HNRNPA2B1 (Heterogeneous nuclear ribonucleoproteins A2/B1), Equus caballus [A0A3Q2GW64]

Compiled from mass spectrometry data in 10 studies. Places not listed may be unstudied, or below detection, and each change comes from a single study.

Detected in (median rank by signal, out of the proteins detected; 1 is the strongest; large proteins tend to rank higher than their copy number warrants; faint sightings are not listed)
endometrium: no. 41 of 2000 (1 study)
myofibroblasts: no. 85 of 3200 (1 study)
articular cartilage: no. 160 of 3000 (1 study)
yolk sac fluid: no. 75 of 660 (1 study)
right ventricle: no. 280 of 4600 (1 study)
right atrium: no. 270 of 3900 (2 studies, 240 to 300)
superficial digital flexor tendon: no. 300 of 4600 (1 study)
common digital extensor tendon: no. 310 of 3800 (1 study)
left ventricle: no. 310 of 3600 (2 studies, 280 to 340)
left atrium: no. 300 of 3100 (3 studies, 210 to 310)
deep digital flexor tendon: no. 360 of 3900 (1 study)
dental pulp: no. 220 of 880 (1 study)
uterine fluid: no. 240 of 360 (1 study)

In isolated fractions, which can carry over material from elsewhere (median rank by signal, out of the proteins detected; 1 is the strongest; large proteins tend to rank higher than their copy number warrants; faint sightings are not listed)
superficial digital flexor tendon, interfascicular matrix: no. 61 of 370 (1 study)
co-culture, culture medium: no. 110 of 600 (1 study)